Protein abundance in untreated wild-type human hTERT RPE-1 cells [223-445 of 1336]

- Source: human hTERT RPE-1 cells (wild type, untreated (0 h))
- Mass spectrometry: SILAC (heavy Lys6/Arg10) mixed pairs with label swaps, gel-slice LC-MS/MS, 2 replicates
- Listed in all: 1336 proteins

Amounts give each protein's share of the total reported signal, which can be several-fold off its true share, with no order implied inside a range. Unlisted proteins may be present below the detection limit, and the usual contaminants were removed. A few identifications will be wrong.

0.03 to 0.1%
gene name,protein
ACTR3,Actin-related protein 3
ARCN1,Coatomer subunit delta
ARHGDIA,Rho GDP-dissociation inhibitor 1
ARPC4,Actin-related protein 2/3 complex subunit 4
ATP1A1,Sodium/potassium-transporting ATPase subunit alpha-1
CAPN1,Calpain-1 catalytic subunit
CAPZB,F-actin-capping protein subunit beta
CBR1,Carbonyl reductase [NADPH] 1
CKAP4,Cytoskeleton-associated protein 4
COPA,Coatomer subunit alpha
COPB1,Coatomer subunit beta
COPG1,Coatomer subunit gamma-1
CORO1C,Coronin-1C
CYCS,Cytochrome c
DDOST,Dolichyl-diphosphooligosaccharide--protein glycosyltransferase 48 kDa subunit
DPYSL3,Dihydropyrimidinase-related protein 3
EIF2S3,Eukaryotic translation initiation factor 2 subunit 3
EIF3D,Eukaryotic translation initiation factor 3 subunit D
EIF3G,Eukaryotic translation initiation factor 3 subunit G
EIF3I,Eukaryotic translation initiation factor 3 subunit I
EIF3L,Eukaryotic translation initiation factor 3 subunit L
EIF4G1,Eukaryotic translation initiation factor 4 gamma 1
FARSB,Phenylalanine--tRNA ligase beta subunit
FBL,rRNA 2'-O-methyltransferase fibrillarin
FKBP4,Peptidyl-prolyl cis-trans isomerase FKBP4
G3BP1,Ras GTPase-activating protein-binding protein 1
GART,Trifunctional purine biosynthetic protein adenosine-3
GLUD1,"Glutamate dehydrogenase 1, mitochondrial"
GMPS,GMP synthase [glutamine-hydrolyzing]
H2AZ1,Histone H2A.Z
HADHA,"Trifunctional enzyme subunit alpha, mitochondrial"
HK1,Hexokinase-1
HMGB1,High mobility group protein B1
HNRNPD,Heterogeneous nuclear ribonucleoprotein D0
HNRNPF,Heterogeneous nuclear ribonucleoprotein F
HNRNPL,Heterogeneous nuclear ribonucleoprotein L
HNRNPR,Heterogeneous nuclear ribonucleoprotein R
HSPA4,Heat shock 70 kDa protein 4
ITGB1,Integrin beta-1
KPNA2,Importin subunit alpha-1
LGALS1,Galectin-1
LMNB1,Lamin-B1
LRRC59,Leucine-rich repeat-containing protein 59
MAPRE1,Microtubule-associated protein RP/EB family member 1
MCM2,DNA replication licensing factor MCM2
MDH1,"Malate dehydrogenase, cytoplasmic"
MVP,Major vault protein
NANS,N-acetylneuraminate-9-phosphate synthase
NME2,Nucleoside diphosphate kinase B
NUDC,Nuclear migration protein nudC
OTUB1,Ubiquitin thioesterase OTUB1
PA2G4,Proliferation-associated protein 2G4
PAICS,Bifunctional phosphoribosylaminoimidazole carboxylase/phosphoribosylaminoimidazole succinocarboxamide synthetase
PCBP1,Poly(rC)-binding protein 1
PCBP2,Poly(rC)-binding protein 2
PCNA,Proliferating cell nuclear antigen
PDCD6IP,Programmed cell death 6-interacting protein
PDIA4,Protein disulfide-isomerase A4
PNP,Purine nucleoside phosphorylase
PPIF,"Peptidyl-prolyl cis-trans isomerase F, mitochondrial"
PPP2R1A,Serine/threonine-protein phosphatase 2A 65 kDa regulatory subunit A alpha isoform
PRDX2,Peroxiredoxin-2
PRDX3,"Thioredoxin-dependent peroxide reductase, mitochondrial"
PRDX6,Peroxiredoxin-6
PRKCSH,Glucosidase 2 subunit beta
PRPF19,Pre-mRNA-processing factor 19
PSMA1,Proteasome subunit alpha type-1
PSMA3,Proteasome subunit alpha type-3
PSMA6,Proteasome subunit alpha type-6
PSMA7,Proteasome subunit alpha type-7
PSMB1,Proteasome subunit beta type-1
PSMC1,26S proteasome regulatory subunit 4
PSMC4,26S proteasome regulatory subunit 6B
PSMC6,26S proteasome regulatory subunit 10B
PSMD7,26S proteasome non-ATPase regulatory subunit 7
PTBP1,Polypyrimidine tract-binding protein 1
QARS1,Glutamine--tRNA ligase
RANGAP1,Ran GTPase-activating protein 1
RIC8A,Chaperone Ric-8A
RPL19,Large ribosomal subunit protein eL19
RPL26,Large ribosomal subunit protein uL24
RPL28,Large ribosomal subunit protein eL28
RPL32,Large ribosomal subunit protein eL32
RPL34,Large ribosomal subunit protein eL34
RPL35A,Large ribosomal subunit protein eL33
RPL36,Large ribosomal subunit protein eL36
RPN2,Dolichyl-diphosphooligosaccharide--protein glycosyltransferase subunit 2
RPS12,Small ribosomal subunit protein eS12
RPS15,Small ribosomal subunit protein uS19
RPS24,Small ribosomal subunit protein eS24
RPS27,Small ribosomal subunit protein eS27
RPS29,Small ribosomal subunit protein uS14
RPS5,Small ribosomal subunit protein uS7
RRM2,Ribonucleoside-diphosphate reductase subunit M2
RSL1D1,Ribosomal L1 domain-containing protein 1
RUVBL1,RuvB-like 1
RUVBL2,RuvB-like 2
SAR1A,Small COPII coat GTPase SAR1A
SEC22B,Vesicle-trafficking protein SEC22b
SEPTIN9,Septin-9
SET,Protein SET
SLC25A3,Solute carrier family 25 member 3
SLC25A5,ADP/ATP translocase 2
SLC2A1,"Solute carrier family 2, facilitated glucose transporter member 1"
SLC3A2,Amino acid transporter heavy chain SLC3A2
SNRNP200,U5 small nuclear ribonucleoprotein 200 kDa helicase
SRSF1,Serine/arginine-rich splicing factor 1
SSBP1,"Single-stranded DNA-binding protein, mitochondrial"
SUPT16H,FACT complex subunit SPT16
SYNCRIP,Heterogeneous nuclear ribonucleoprotein Q
TAGLN2,Transgelin-2
TARS1,"Threonine--tRNA ligase 1, cytoplasmic"
TOP1,DNA topoisomerase 1
TPT1,Translationally-controlled tumor protein
TRAP1,"Heat shock protein 75 kDa, mitochondrial"
TRIM28,Transcription intermediary factor 1-beta
TUBB6,Tubulin beta-6 chain
TXN,Thioredoxin
TXNDC5,Thioredoxin domain-containing protein 5
TXNRD1,"Thioredoxin reductase 1, cytoplasmic"
WARS1,"Tryptophan--tRNA ligase, cytoplasmic"
YARS1,"Tyrosine--tRNA ligase, cytoplasmic"

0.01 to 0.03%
gene name,protein
AARS1,"Alanine--tRNA ligase, cytoplasmic"
ABCE1,ATP-binding cassette sub-family E member 1
ACTR2,Actin-related protein 2
AHSA1,Activator of 90 kDa heat shock protein ATPase homolog 1
AK2,"Adenylate kinase 2, mitochondrial"
ALDOC,Fructose-bisphosphate aldolase C
ANLN,Anillin
ANXA11,Annexin A11
APEX1,DNA repair nuclease/redox regulator APEX1
BLVRA,Biliverdin reductase A
BZW1,eIF5-mimic protein 2
CAND1,Cullin-associated NEDD8-dissociated protein 1
CAPZA1,F-actin-capping protein subunit alpha-1
CBX3,Chromobox protein homolog 3
CCAR2,Cell cycle and apoptosis regulator protein 2
CD44,CD44 antigen
CDC37,Hsp90 co-chaperone Cdc37
CLIC4,Chloride intracellular channel protein 4
CSDE1,Cold shock domain-containing protein E1
CTTN,Src substrate cortactin
DARS1,"Aspartate--tRNA ligase, cytoplasmic"
DDB1,DNA damage-binding protein 1
DDX17,Probable ATP-dependent RNA helicase DDX17
DDX39B,Spliceosome RNA helicase DDX39B
DNAJA1,DnaJ homolog subfamily A member 1
ECHS1,"Enoyl-CoA hydratase, mitochondrial"
EIF1AY,"Eukaryotic translation initiation factor 1A, Y-chromosomal"
EIF3E,Eukaryotic translation initiation factor 3 subunit E
EIF3F,Eukaryotic translation initiation factor 3 subunit F
EIF3H,Eukaryotic translation initiation factor 3 subunit H
EIF3M,Eukaryotic translation initiation factor 3 subunit M
EIF4G2,Eukaryotic translation initiation factor 4 gamma 2
EIF5A,Eukaryotic translation initiation factor 5A-1
FUS,RNA-binding protein FUS
GNAI2,Guanine nucleotide-binding protein G(i) subunit alpha-2
HNRNPAB,Heterogeneous nuclear ribonucleoprotein A/B
HNRNPH3,Heterogeneous nuclear ribonucleoprotein H3
HNRNPUL2,Heterogeneous nuclear ribonucleoprotein U-like protein 2
IPO7,Importin-7
KARS1,Lysine--tRNA ligase
KHSRP,Far upstream element-binding protein 2
LTA4H,Leukotriene A-4 hydrolase
MACROH2A1,Core histone macro-H2A.1
MAP4,Microtubule-associated protein 4
MARS1,"Methionine--tRNA ligase, cytoplasmic"
MCM7,DNA replication licensing factor MCM7
MIF,Macrophage migration inhibitory factor
MTAP,S-methyl-5'-thioadenosine phosphorylase
MYG1,MYG1 exonuclease
MYL6,Myosin light polypeptide 6
NCEH1,Neutral cholesterol ester hydrolase 1
NIBAN2,Protein Niban 2
NOP56,Nucleolar protein 56
NOP58,Nucleolar protein 58
NPEPPS,Puromycin-sensitive aminopeptidase
NT5E,5'-nucleotidase
OLA1,Obg-like ATPase 1
PARK7,Parkinson disease protein 7
PEBP1,Phosphatidylethanolamine-binding protein 1
PLS3,Plastin-3
PMPCB,Mitochondrial-processing peptidase subunit beta
PPM1G,Protein phosphatase 1G
PSAT1,Phosphoserine aminotransferase
PSMA2,Proteasome subunit alpha type-2
PSMA4,Proteasome subunit alpha type-4
PSMA5,Proteasome subunit alpha type-5
PSMB3,Proteasome subunit beta type-3
PSMB5,Proteasome subunit beta type-5
PSMC2,26S proteasome regulatory subunit 7
PSMC5,26S proteasome regulatory subunit 8
PSMD3,26S proteasome non-ATPase regulatory subunit 3
PSME3,Proteasome activator complex subunit 3
PYGB,"Glycogen phosphorylase, brain form"
RAB11B,Ras-related protein Rab-11B
RAB5C,Ras-related protein Rab-5C
RAC1,Ras-related C3 botulinum toxin substrate 1
RALY,RNA-binding protein Raly
RBMX,"RNA-binding motif protein, X chromosome"
RPL18,Large ribosomal subunit protein eL18
RPS28,Small ribosomal subunit protein eS28
RRBP1,Ribosome-binding protein 1
SEPTIN2,Septin-2
SEPTIN7,Septin-7
SERBP1,SERPINE1 mRNA-binding protein 1
SF3B3,Splicing factor 3B subunit 3
SH3BGRL3,SH3 domain-binding glutamic acid-rich-like protein 3
SLC25A6,ADP/ATP translocase 3
SNRPD3,Small nuclear ribonucleoprotein Sm D3
SRM,Spermidine synthase
SRSF3,Serine/arginine-rich splicing factor 3
SRSF7,Serine/arginine-rich splicing factor 7
SSRP1,FACT complex subunit SSRP1
STRAP,Serine-threonine kinase receptor-associated protein
TMED10,Transmembrane emp24 domain-containing protein 10
TMEM43,Transmembrane protein 43
TOMM34,Mitochondrial import receptor subunit TOM34
UAP1,UDP-N-acetylhexosamine pyrophosphorylase
UGDH,UDP-glucose 6-dehydrogenase
YBX1,Y-box-binding protein 1
YWHAG,14-3-3 protein gamma
YWHAQ,14-3-3 protein theta